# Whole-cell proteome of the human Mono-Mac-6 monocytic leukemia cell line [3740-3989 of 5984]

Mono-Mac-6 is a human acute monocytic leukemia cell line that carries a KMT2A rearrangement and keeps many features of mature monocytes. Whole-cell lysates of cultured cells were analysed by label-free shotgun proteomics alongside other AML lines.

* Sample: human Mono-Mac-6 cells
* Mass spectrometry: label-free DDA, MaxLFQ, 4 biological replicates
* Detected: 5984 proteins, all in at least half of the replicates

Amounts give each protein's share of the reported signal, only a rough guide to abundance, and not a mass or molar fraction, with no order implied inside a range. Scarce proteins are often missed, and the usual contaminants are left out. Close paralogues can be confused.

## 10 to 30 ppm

* AACS
* AAR2
* ABT1
* ACOX3
* ADO
* AFTPH
* AGMAT
* ALKBH5
* ANAPC4
* ANKLE2
* ANKRD22
* ANKRD27
* ARFIP2
* ARNT
* ASCC1
* ASMTL
* B3GAT3
* BCKDHB
* BLM
* BPNT2
* CC2D1B
* CCDC88B
* CCNB1
* CDC34
* CDK9
* CDS2
* CEP85
* CGAS
* CHCHD5
* CHEK1
* CHMP3
* CHPF2
* CHUK
* CIAO3
* CIB1
* COG2
* COMMD10
* COMMD5
* COQ5
* COQ9
* CPVL
* CTSH
* DCTN6
* DDAH2
* DDHD2
* DEGS1
* DMAP1
* DNAJB4
* DNAJC1
* DNTTIP1
* DST
* DTNA
* DTNBP1
* DUS1L
* ECI2
* EI24
* EMC2
* ENAH
* ENG
* ENGASE
* ERAP2
* FAM76B
* FBXO6
* FCGRT
* FKBPL
* FMR1
* GALT
* GAMT
* GATB
* GDE1
* GEMIN2
* GGA1
* GHDC
* GMFB
* GNG2
* GOLGA5
* GOLPH3L
* GON7
* GPATCH11
* GPSM3
* GSK3A
* GUK1
* HDAC6
* HMGCR
* IMP4
* INSR
* IRAK1
* ISG15
* ITPR2
* JAK1
* KAT8
* KDM2A
* KDM5C
* KDSR
* KHDC4
* KMT2A
* KMT2D
* KNOP1
* KTI12
* L2HGDH
* LAMTOR2
* LDAH
* LIPA
* LMAN2L
* MACROH2A2
* MAN2A1
* MBD4
* MED12
* MED20
* METTL1
* METTL9
* MGMT
* MIER1
* MMTAG2
* MORC2
* MOSPD2
* MRPL16
* MRPL20
* MRPL41
* MRPL54
* MRPS15
* MRPS17
* MRPS24
* MRPS28
* MSRB3
* MTRR
* NCK1
* NDUFB3
* NDUFS4
* NFKB2
* NFKBIB
* NOP10
* NSMCE2
* NT5C
* OCIAD2
* OSBPL11
* OVCA2
* PAK1
* PBX2
* PDPK1/PDPK2P
* PHAX
* PHC2
* PHKG2
* PI4KB
* PINX1
* PIP5K1A
* PLD1
* POLR2D
* PPFIA3
* PPFIBP1
* PPP3CB
* PREPL
* PRSS57
* PRXL2A
* PSEN1
* PYCR3
* QRSL1
* QTRT2
* RABGGTB
* RABIF
* RAP2C
* RBCK1
* RBIS
* RBM7
* RCN2
* REEP6
* RIMOC1
* RIPK1
* RLIG1
* RMDN3
* RMND5A
* RNASEL
* RNF123
* RPS6KB1
* RSRC2
* SACS
* SCD
* SCFD2
* SCML2
* SCRN3
* SDE2
* SDHAF4
* SDHC
* SEC11C
* SETD1A
* SFXN4
* SHC1
* SHKBP1
* SLBP
* SLC33A1
* SLC39A10
* SLU7
* SMAD2
* SMARCAD1
* SMG9
* SMYD5
* SNX17
* SPC25
* SRPK2
* ST3GAL4
* STX16
* SUN1
* SYF2
* SYNJ2BP
* TAF10
* TAF2
* TAF6L
* TBC1D2B
* TEX30
* TFDP1
* TIMELESS
* TMEM167A
* TMEM41A
* TMEM70
* TMEM97
* TOE1
* TRAFD1
* TRAPPC13
* TRIAP1
* TRIM26
* TRMT5
* TTC27
* TTK
* TUBGCP4
* TUT7
* TXNL4A
* UBAC1
* UBE2G1
* UBFD1
* UNC93B1
* USE1
* USF1
* UTP23
* UTP25
* VARS2
* VKORC1
* VPS39
* VPS41
* WDR4
* WDR48
* WIPI2
* XRCC4
* YTHDC2
* YTHDF1
* ZC3HAV1L
* ZFAND6
* ZNF148
* ZNF22
* ZNF622
* ZWINT